**Wipf1 (WAS/WASL-interacting protein family member 1) in Rattus norvegicus [Q6IN36]**

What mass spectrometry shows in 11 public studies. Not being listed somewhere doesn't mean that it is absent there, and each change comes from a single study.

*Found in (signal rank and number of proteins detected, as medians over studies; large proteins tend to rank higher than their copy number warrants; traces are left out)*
* spleen | no. 430 of 2600 (1 study)
* NR8383 macrophages | no. 380 of 1300 (1 study)
* NR8383 cells | no. 450 of 1300 (1 study)
* lung | no. 1800 of 5100 (3 studies, 1400 to 1900)
* thymus | no. 1800 of 3800 (1 study)
* skeletal muscle | no. 1700 of 3400 (1 study)
* cerebellar white matter | no. 2400 of 4900 (1 study)
* trigeminal ganglion | no. 2600 of 4800 (1 study)
* bone marrow mesenchymal stromal cells | no. 3700 of 7300 (1 study)
* cerebellum molecular layer | no. 3400 of 5100 (1 study)
* spinal cord | no. 4600 of 7100 (1 study)

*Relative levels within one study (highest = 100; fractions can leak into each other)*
* spleen 100, lung 15, heart 6, kidney 5, down to liver 4
* skeletal muscle 100, lung 85, kidney 24

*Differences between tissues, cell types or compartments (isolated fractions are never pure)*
* defect callus with scaffold vs contralateral bone, diabetic rats, 21 days [femoral bone tissue of rats]: 2-fold higher (n=4)
* kidney vs lung [Rattus norvegicus]: 2.5-fold lower (n=8, technical repeats)
* lung vs kidney [Rattus norvegicus]: 3-fold higher (n=4)
* leg muscle vs kidney [Rattus norvegicus]: 4.2-fold higher (n=4)